## Back skin proteome of old versus young mice

Whole back skin from old and young mice was lysed and compared by isobaric tag proteomics. The study proposes that the aged hair follicle stem cell niche has an altered extracellular matrix and stiffer mechanics, and that this suppresses stem cell function.

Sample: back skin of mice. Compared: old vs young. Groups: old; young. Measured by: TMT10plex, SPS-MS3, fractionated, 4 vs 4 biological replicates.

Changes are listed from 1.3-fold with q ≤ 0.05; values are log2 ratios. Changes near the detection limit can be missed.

Of 2562 proteins tested, 175 were higher and 154 lower in “old” than in “young”.

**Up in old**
Ig heavy chain V region AC38 205.12 (Ighv1-26) [+2.2]
H-2 class I histocompatibility antigen, Q10 alpha chain (H2-Q10) [+2.1]
Complement C4-B (C4b) [+1.8]
Peptidyl-prolyl cis-trans isomerase NIMA-interacting 1 (Pin1) [+1.7]
Myelin protein P0 (Mpz) [+1.7]
Beta-hexosaminidase subunit alpha (Hexa) [+1.6]
Chymase (Cma1) [+1.6]
Ig kappa chain V-V region HP 93G7 (Igkv10-95) [+1.6]
Apolipoprotein B-100 (Apob) [+1.5]
Collagen, type IV, alpha 6 (Col4a6) [+1.4]
Apolipoprotein D (Apod) [+1.4]
Collagen alpha-5(VI) chain (Col6a5) [+1.2]
Gamma-interferon-inducible lysosomal thiol reductase (Ifi30) [+1.2]
Collagen alpha-1(VII) chain (Col7a1) [+1.2]
Mimecan (Ogn) [+1.1]
Serine/threonine-protein phosphatase 2A catalytic subunit alpha isoform (Ppp2ca) [+1.1]
Lysyl oxidase homolog 1 (Loxl1) [+1.1]
Collagen alpha-1(XVI) chain (Col16a1) [+1.1]
Phosphatidylserine decarboxylase proenzyme, mitochondrial (Pisd) [+1.1]
Microfibril-associated glycoprotein 4 (Mfap4) [+1.1]
Neurofilament light polypeptide (Nefl) [+1.1]
Ferritin heavy chain (Fth1) [+1.1]
Mast cell carboxypeptidase A (Cpa3) [+1.1]
CD209 antigen-like protein B (Cd209b) [+1.1]
Mast cell protease 4 (Mcpt4) [+1.0]
Heterogeneous nuclear ribonucleoprotein A3 (Hnrnpa3) [+1.0]
Ankyrin-1 (Ank1) [+1.0]
Ear6 protein (Ear6) [+1.0]
Son of sevenless homolog 2 (Sos2/Sos1) [+1.0]
Neurofilament medium polypeptide (Nefm) [+1.0]
Cytochrome b-c1 complex subunit 7 (Uqcrb) [+1.0]
Serine protease inhibitor A3N (Serpina3n) [+1.0]
Laminin subunit gamma-2 (Lamc2) [+0.9]
Papilin (Papln) [+0.9]
ABI family member 3 binding protein (Abi3bp) [+0.9]
Fetuin-B (Fetub) [+0.9]
Ferritin light chain 1 (Ftl1) [+0.9]
Fibronectin type III domain-containing protein 1 (Fndc1) [+0.9]
Ribonuclease 2B (Rnase2b) [+0.9]
Myelin basic protein (Mbp) [+0.9]
Sushi-repeat-containing protein SRPX (Srpx) [+0.9]
Myosin regulatory light polypeptide 9 (Myl9) [+0.9]
Periaxin (Prx) [+0.8]
Protein S100-A4 (S100a4) [+0.8]
Unconventional myosin-Va (Myo5a) [+0.8]
Asporin (Aspn) [+0.8]
Resistin (Retn) [+0.8]
Laminin subunit beta-3 (Lamb3) [+0.8]
Peptidyl-prolyl cis-trans isomerase A (Ppia) [+0.8]
Collagen alpha-2(IV) chain (Col4a2) [+0.8]
Vasodilator-stimulated phosphoprotein (Vasp) [+0.8]
Lumican (Lum) [+0.8]
Hydroxymethylglutaryl-CoA synthase, mitochondrial (Hmgcs2) [+0.8]
cAMP-dependent protein kinase type I-alpha regulatory subunit (Prkar1a) [+0.8]
10 kDa heat shock protein, mitochondrial (Hspe1) [+0.8]
V-type proton ATPase subunit G 1 (Atp6v1g1) [+0.8]
ADAMTS-like 5 (Adamtsl5) [+0.8]
Serine/threonine-protein phosphatase 6 catalytic subunit (Ppp6c) [+0.8]
Collagen alpha-1(IV) chain (Col4a1) [+0.7]
Glutamate dehydrogenase 1, mitochondrial (Glud1) [+0.7]
cGMP-dependent protein kinase 1 (Prkg1) [+0.7]
Neurofilament heavy polypeptide (Nefh) [+0.7]
Band 4.1-like protein 2 (Epb41l2) [+0.7]
Kelch repeat and BTB domain-containing protein 11 (Kbtbd11) [+0.7]
Complement factor H-related 2 (Cfhr2) [+0.7]
Neural cell adhesion molecule L1 (L1cam) [+0.7]
COP9 signalosome complex subunit 6 (Cops6) [+0.7]
Ceruloplasmin (Cp) [+0.7]
H-2 class II histocompatibility antigen gamma chain (Cd74) [+0.7]
Complement factor D (Cfd) [+0.7]
Guanine nucleotide-binding protein G(I)/G(S)/G(T) subunit beta-1 (Gnb1) [+0.7]
Macrophage galactose N-acetyl-galactosamine specific lectin 2 (Mgl2) [+0.7]
Sodium/potassium-transporting ATPase subunit beta-1 (Atp1b1) [+0.7]
Dihydropyrimidine dehydrogenase [NADP(+)] (Dpyd) [+0.7]
Complement C3 (C3) [+0.7]
Laminin subunit beta-2 (Lamb2) [+0.7]
Albumin (Alb) [+0.7]
Peripherin (Prph) [+0.7]
Talin-2 (Tln2) [+0.7]
Histidine-rich glycoprotein (Hrg) [+0.7]
Collagen alpha-1(XII) chain (Col12a1) [+0.7]
EMILIN-1 (Emilin1) [+0.6]
Methyl-CpG-binding protein 2 (Mecp2) [+0.6]
Syntaxin-binding protein 1 (Stxbp1) [+0.6]
Mitochondrial import receptor subunit TOM34 (Tomm34) [+0.6]
Ras-related protein Rab-5B (Rab5b) [+0.6]
Putative hydrolase DDAH2 (Ddah2) [+0.6]
Laminin subunit alpha-3 (Lama3) [+0.6]
Inosine-5'-monophosphate dehydrogenase 2 (Impdh2) [+0.6]
Basal cell adhesion molecule (Bcam) [+0.6]
Glutathione S-transferase theta-1 (Gstt1) [+0.6]
V-type proton ATPase subunit D (Atp6v1d) [+0.6]
Serotransferrin (Tf) [+0.6]
Nidogen-1 (Nid1) [+0.6]
Heat shock 70 kDa protein 12B (Hspa12b) [+0.6]
Huntingtin-interacting protein 1 (Hip1) [+0.6]
Neprilysin (Mme) [+0.6]
Interleukin-6 receptor subunit beta (Il6st) [+0.6]
Integrin alpha-1 (Itga1) [+0.6]
Dehydrogenase/reductase SDR family member 4 (Dhrs4) [+0.6]
Rho guanine nucleotide exchange factor 12 (Arhgef12) [+0.6]
Protein kinase C alpha type (Prkca) [+0.6]
Lactadherin (Mfge8) [+0.6]
Transcriptional regulator protein Pur-beta (Purb) [+0.6]
Fructose-bisphosphate aldolase C (Aldoc) [+0.6]
Transforming growth factor-beta-induced protein ig-h3 (Tgfbi) [+0.6]
Annexin A3 (Anxa3) [+0.6]
Glyoxylate reductase/hydroxypyruvate reductase (Grhpr) [+0.6]
Gamma-enolase (Eno2) [+0.6]
Myosin-11 (Myh11) [+0.6]
Syntaxin-4 (Stx4) [+0.6]
Sphingosine kinase 2 (Sphk2) [+0.6]
Protein arginine N-methyltransferase 1 (Prmt1) [+0.5]
Alcohol dehydrogenase 1 (Adh1) [+0.5]
2',3'-cyclic-nucleotide 3'-phosphodiesterase (Cnp) [+0.5]
Heat shock 70 kDa protein 12A (Hspa12a) [+0.5]
Lamin-B2 (Lmnb2) [+0.5]
ATP-binding cassette sub-family A member 9 (Abca9) [+0.5]
RNA-binding protein EWS (Ewsr1) [+0.5]
ATP-dependent RNA helicase DHX15 (Dhx15) [+0.5]
Methylthioribulose-1-phosphate dehydratase (Apip) [+0.5]
Splicing regulator ARVCF (Arvcf) [+0.5]
C-type lectin domain family 10 member A (Clec10a) [+0.5]
Fibulin-1 (Fbln1) [+0.5]
MYG1 exonuclease (Myg1) [+0.5]
Xaa-Pro dipeptidase (Pepd) [+0.5]
Arylsulfatase B (Arsb) [+0.5]
ATP synthase F(0) complex subunit e, mitochondrial (Atp5me) [+0.5]
Dihydrolipoyl dehydrogenase, mitochondrial (Dld) [+0.5]
3-hydroxyisobutyrate dehydrogenase, mitochondrial (Hibadh) [+0.5]
Extracellular superoxide dismutase [Cu-Zn] (Sod3) [+0.5]
Basigin (Bsg) [+0.5]
Phospholipase B-like 1 (Plbd1) [+0.5]
LanC-like protein 2 (Lancl2) [+0.5]
Cadherin-5 (Cdh5) [+0.5]
NAD(P)H dehydrogenase [quinone] 1 (Nqo1) [+0.5]
Ubiquitin-like modifier-activating enzyme 6 (Uba6) [+0.5]
LIM domain only 7 (Lmo7) [+0.5]
Transthyretin (Ttr) [+0.5]
Laminin subunit alpha-5 (Lama5) [+0.5]
Ras-related protein Ral-A (Rala) [+0.5]
von Willebrand factor A domain-containing protein 1 (Vwa1) [+0.5]
GDP-fucose protein O-fucosyltransferase 4 (Fut11) [+0.5]
Bifunctional purine biosynthesis protein ATIC (Atic) [+0.5]
Protein RCC2 (Rcc2) [+0.5]
Aldehyde dehydrogenase 1A1 (Aldh1a1) [+0.5]
Synemin (Synm) [+0.5]
Serine beta-lactamase-like protein LACTB, mitochondrial (Lactb) [+0.5]
Tetratricopeptide repeat protein 38 (Ttc38) [+0.5]
Integrin alpha-7 (Itga7) [+0.5]
Annexin A5 (Anxa5) [+0.5]
Unconventional myosin-Ig (Myo1g) [+0.4]
Serine hydrolase RBBP9 (Rbbp9) [+0.4]
Guanine nucleotide-binding protein G(I)/G(S)/G(T) subunit beta-2 (Gnb2) [+0.4]
Argininosuccinate lyase (Asl) [+0.4]
Sepiapterin reductase (Spr) [+0.4]
Rho-associated protein kinase 1 (Rock1) [+0.4]
Tensin-3 (Tns3) [+0.4]
Dolichyl-diphosphooligosaccharide--protein glycosyltransferase 48 kDa subunit (Ddost) [+0.4]
Beta-mannosidase (Manba) [+0.4]
Guanylate-binding protein 2 (Gbp2) [+0.4]
H-2 class II histocompatibility antigen, E-S beta chain (H2-Eb1) [+0.4]
Mitogen-activated protein kinase 14 (Mapk14) [+0.4]
Dihydropyrimidinase-related protein 3 (Dpysl3) [+0.4]
Iron-sulfur cluster assembly 2 homolog, mitochondrial (Isca2) [+0.4]
Long-chain-fatty-acid--CoA ligase ACSBG1 (Acsbg1) [+0.4]
Pyridoxal kinase (Pdxk) [+0.4]
Peroxiredoxin-5, mitochondrial (Prdx5) [+0.4]
Lipoamide acyltransferase component of branched-chain alpha-keto acid dehydrogenase complex, mitochondrial (Dbt) [+0.4]
Isovaleryl-CoA dehydrogenase, mitochondrial (Ivd) [+0.4]
Laminin subunit gamma-1 (Lamc1) [+0.4]
Fermitin family homolog 2 (Fermt2) [+0.4]
Serine/threonine-protein kinase MRCK beta (Cdc42bpb) [+0.4]
Bifunctional epoxide hydrolase 2 (Ephx2) [+0.4]
Malate dehydrogenase, cytoplasmic (Mdh1) [+0.4]

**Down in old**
Collagen triple helix repeat-containing protein 1 (Cthrc1) [-2.8]
Keratin, type II cytoskeletal 6B (Krt6b) [-2.5]
Stefin-1 (Stfa1) [-2.4]
Protein S100-A9 (S100a9) [-1.9]
Filaggrin (Flg) [-1.8]
Collagen alpha-1(XIV) chain (Col14a1) [-1.7]
Acyl-protein thioesterase 1 (Lypla1) [-1.6]
Eukaryotic translation initiation factor 4H (Eif4h) [-1.6]
Aldehyde oxidase 4 (Aox4) [-1.6]
Small ribosomal subunit protein eS28 (Rps28) [-1.5]
Olfactomedin-like protein 3 (Olfml3) [-1.3]
14-3-3 protein beta/alpha (Ywhab) [-1.3]
Small ribosomal subunit protein eS27 (Rps27/Rps27l) [-1.3]
Glutathione peroxidase 7 (Gpx7) [-1.2]
SPARC (Sparc) [-1.2]
3 beta-hydroxysteroid dehydrogenase/Delta 5-->4-isomerase type 6 (Hsd3b6/Hsd3b3/Hsd3b2) [-1.2]
Peptidyl-prolyl cis-trans isomerase FKBP10 (Fkbp10) [-1.2]
Hydroxymethylglutaryl-CoA synthase, cytoplasmic (Hmgcs1) [-1.1]
Calcineurin subunit B type 1 (Ppp3r1) [-1.1]
14-3-3 protein gamma (Ywhag) [-1.1]
Eukaryotic translation initiation factor 5A-1 (Eif5a) [-1.1]
Protein LSM14 homolog A (Lsm14a) [-1.1]
Short-chain dehydrogenase/reductase family 16C member 6 (Sdr16c6) [-1.1]
Prolyl 4-hydroxylase subunit alpha-2 (P4ha2) [-1.1]
MICAL-like protein 1 (Micall1) [-1.0]
Serpin H1 (Serpinh1) [-1.0]
Carboxylic ester hydrolase (Ces2g) [-1.0]
Translocon-associated protein subunit alpha (Ssr1) [-1.0]
14-3-3 protein epsilon (Ywhae) [-1.0]
Dermokine (Dmkn) [-1.0]
Ras-related protein Rap-1A (Rap1a) [-0.9]
Lanosterol 14-alpha demethylase (Cyp51a1) [-0.9]
Thioredoxin-related transmembrane protein 1 (Tmx1) [-0.9]
Keratin 78 (Krt78) [-0.9]
14-3-3 protein zeta/delta (Ywhaz) [-0.9]
Eukaryotic translation initiation factor 1b (Eif1b/Eif1) [-0.9]
Splicing factor 3B subunit 2 (Sf3b2) [-0.9]
BAR/IMD domain-containing adapter protein 2 (Baiap2) [-0.9]
Leucine-rich repeat-containing protein 59 (Lrrc59) [-0.9]
DnaJ homolog subfamily A member 2 (Dnaja2) [-0.9]
Lysosome-associated membrane glycoprotein 1 (Lamp1) [-0.9]
Large ribosomal subunit protein eL28 (Rpl28) [-0.8]
Protein ERGIC-53 (Lman1) [-0.8]
Eukaryotic translation initiation factor 3 subunit G (Eif3g) [-0.8]
Kallikrein-7 (Klk7) [-0.8]
Peptidyl-prolyl cis-trans isomerase FKBP7 (Fkbp7) [-0.8]
Peptidyl-prolyl cis-trans isomerase C (Ppic) [-0.8]
Heterogeneous nuclear ribonucleoprotein D-like (Hnrnpdl) [-0.8]
Peptidyl-prolyl cis-trans isomerase FKBP9 (Fkbp9) [-0.8]
Cytoskeleton-associated protein 4 (Ckap4) [-0.8]
Mitochondrial 10-formyltetrahydrofolate dehydrogenase (Aldh1l2) [-0.8]
Coatomer subunit zeta-2 (Copz2) [-0.7]
Procollagen-lysine,2-oxoglutarate 5-dioxygenase 1 (Plod1) [-0.7]
Insulin-degrading enzyme (Ide) [-0.7]
Large ribosomal subunit protein uL23 (Rpl23a) [-0.7]
Ubiquitin-associated protein 2-like (Ubap2l) [-0.7]
Large ribosomal subunit protein uL22 (Rpl17) [-0.7]
Inhibitor of nuclear factor kappa-B kinase-interacting protein (Ikbip) [-0.7]
V-set and immunoglobulin domain-containing protein 8 (Vsig8) [-0.7]
Translocon-associated protein subunit delta (Ssr4) [-0.7]
SEC24 homolog D, COPII coat complex component (Sec24d) [-0.7]
Elongation factor 1-delta (Eef1d) [-0.7]
Small COPII coat GTPase SAR1A (Sar1a) [-0.7]
Small ribosomal subunit protein uS3 (Rps3) [-0.7]
Delta-1-pyrroline-5-carboxylate synthase (Aldh18a1) [-0.7]
Small ribosomal subunit protein uS9 (Rps16) [-0.7]
Eukaryotic peptide chain release factor subunit 1 (Etf1) [-0.7]
Tubulin alpha-4A chain (Tuba4a) [-0.7]
Eukaryotic translation initiation factor 4 gamma 1 (Eif4g1) [-0.7]
Tenascin (Tnc) [-0.7]
Small ribosomal subunit protein eS12 (Rps12) [-0.6]
Large ribosomal subunit protein eL31 (Rpl31) [-0.6]
Epithelial cell adhesion molecule (Epcam) [-0.6]
Large ribosomal subunit protein uL13 (Rpl13a) [-0.6]
Glucose-induced degradation protein 8 homolog (Gid8) [-0.6]
Heterogeneous nuclear ribonucleoprotein A0 (Hnrnpa0) [-0.6]
Vigilin (Hdlbp) [-0.6]
Large ribosomal subunit protein uL10 (Rplp0) [-0.6]
Eukaryotic translation initiation factor 3 subunit A (Eif3a) [-0.6]
26S proteasome non-ATPase regulatory subunit 11 (Psmd11) [-0.6]
Nuclear autoantigenic sperm protein (Nasp) [-0.6]
Reticulocalbin-3 (Rcn3) [-0.6]
Endoplasmic reticulum protein SC65 (P3h4) [-0.6]
Y-box-binding protein 1 (Ybx1/Ybx2/Ybx3) [-0.6]
Desmocollin-1 (Dsc1) [-0.6]
Mesencephalic astrocyte-derived neurotrophic factor (Manf) [-0.6]
Thioredoxin-related transmembrane protein 2 (Tmx2) [-0.6]
Cartilage-associated protein (Crtap) [-0.6]
Flap endonuclease 1 (Fen1) [-0.5]
DnaJ homolog subfamily B member 4 (Dnajb4) [-0.5]
Prolyl 3-hydroxylase 1 (P3h1) [-0.5]
Ubiquitin carboxyl-terminal hydrolase isozyme L5 (Uchl5) [-0.5]
Sphingosine-1-phosphate lyase 1 (Sgpl1) [-0.5]
Proteasome subunit alpha type-3 (Psma3) [-0.5]
Small ribosomal subunit protein uS19 (Rps15) [-0.5]
Large ribosomal subunit protein eL8 (Rpl7a) [-0.5]
Nucleoside diphosphate kinase B (Nme2) [-0.5]
26S proteasome regulatory subunit 4 (Psmc1) [-0.5]
Methionine aminopeptidase 2 (Metap2) [-0.5]
Endoplasmic reticulum transmembrane helix translocase (Atp13a1) [-0.5]
B-cell receptor-associated protein 31 (Bcap31) [-0.5]
Heterogeneous nuclear ribonucleoprotein A1 (Hnrnpa1) [-0.5]
Farnesyl pyrophosphate synthase (Fdps) [-0.5]
Ganglioside GM2 activator (Gm2a) [-0.5]
Protein transport protein Sec31A (Sec31a) [-0.5]
Small ribosomal subunit protein uS4 (Rps9) [-0.5]
Splicing factor U2AF 65 kDa subunit (U2af2) [-0.5]
PDZ and LIM domain protein 1 (Pdlim1) [-0.5]
Large ribosomal subunit protein eL19 (Rpl19) [-0.5]
Coatomer subunit beta' (Copb2) [-0.5]
Small ribosomal subunit protein uS5 (Rps2) [-0.5]
Ribosome-binding protein 1 (Rrbp1) [-0.5]
Dolichyl-phosphate beta-glucosyltransferase (Alg5) [-0.5]
F-actin-capping protein subunit alpha-1 (Capza1) [-0.5]
Translationally-controlled tumor protein (Tpt1) [-0.5]
Nascent polypeptide-associated complex subunit alpha (Naca) [-0.5]
Golgi resident protein GCP60 (Acbd3) [-0.5]
Neurabin-2 (Ppp1r9b) [-0.5]
Small ribosomal subunit protein eS25 (Rps25) [-0.5]
Large ribosomal subunit protein eL22 (Rpl22) [-0.5]
Transmembrane protein 263 (Tmem263) [-0.5]
Ras GTPase-activating protein-binding protein 1 (G3bp1) [-0.5]
Splicing factor U2AF 35 kDa subunit (U2af1) [-0.5]
Reticulocalbin-1 (Rcn1) [-0.5]
Eukaryotic translation initiation factor 2 subunit 1 (Eif2s1) [-0.5]
Transmembrane emp24 domain-containing protein 10 (Tmed10) [-0.5]
Nuclear factor 1 X-type (Nfix) [-0.5]
Small ribosomal subunit protein uS11 (Rps14) [-0.5]
Large ribosomal subunit protein eL18 (Rpl18) [-0.4]
Protein S100-A13 (S100a13) [-0.4]
Large ribosomal subunit protein uL4 (Rpl4) [-0.4]
Keratin, type I cytoskeletal 23 (Krt23) [-0.4]
Golgi reassembly-stacking protein 2 (Gorasp2) [-0.4]
GRIP1-associated protein 1 (Gripap1) [-0.4]
Bleomycin hydrolase (Blmh) [-0.4]
Peptidyl-prolyl cis-trans isomerase B (Ppib) [-0.4]
Caprin-1 (Caprin1) [-0.4]
Endophilin-A2 (Sh3gl1) [-0.4]
Microtubule-associated protein RP/EB family member 1 (Mapre1) [-0.4]
Eukaryotic translation initiation factor 3 subunit D (Eif3d) [-0.4]
Small ribosomal subunit protein uS10 (Rps20) [-0.4]
Small ribosomal subunit protein eS4 (Rps4x) [-0.4]
Protein FAM98A (Fam98a) [-0.4]
Leucine--tRNA ligase, cytoplasmic (Lars1) [-0.4]
Coatomer subunit epsilon (Cope) [-0.4]
Elongation factor 1-beta (Eef1b) [-0.4]
Cytochrome b-c1 complex subunit 1, mitochondrial (Uqcrc1) [-0.4]
N-alpha-acetyltransferase 50 (Naa50) [-0.4]
Twinfilin-1 (Twf1) [-0.4]
Small ribosomal subunit protein eS19 (Rps19) [-0.4]
Fibronectin type III domain-containing protein 3B (Fndc3b) [-0.4]
Aspartate--tRNA ligase, cytoplasmic (Dars1) [-0.4]
Uridylate-specific endoribonuclease (Endou) [-0.4]
Large ribosomal subunit protein uL2 (Rpl8) [-0.4]

Several collagen-processing proteins are lower in old skin, including the collagen chaperone Serpin H1, FKBP10, FKBP7, prolyl 4-hydroxylase P4ha2, SPARC and Cthrc1, which points to reduced matrix synthesis with age. Mast cell proteases (chymase, Cpa3, Mcpt4) and immunoglobulin chains are higher, consistent with immune cell accumulation in aged skin. Because the whole skin was sampled, hair cycle stage and the share of tissue layers may differ between ages, which can affect keratins such as Krt6b and filaggrin.